**Staphylococcus aureus SAOUHSC_01434 – Dihydrofolate reductase [Q2FYK6]**

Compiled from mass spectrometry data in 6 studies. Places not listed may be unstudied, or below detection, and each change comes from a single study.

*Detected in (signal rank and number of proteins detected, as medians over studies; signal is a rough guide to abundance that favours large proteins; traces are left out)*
cultured cells [#510 of 1500 (6 studies, 280 to 630)]

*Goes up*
3.13 µM I16 vs DMSO, stationary phase — Staphylococcus aureus NCTC 8325 cultures in stationary growth phase — 1.7x (n=3)
TiO2 nanotube surface vs plain 3D-printed titanium surface — Staphylococcus aureus NCTC 8325 bacteria adhered to 3D-printed Ti-6Al-4V ELI surfaces for 8 h — 1.7x (n=3)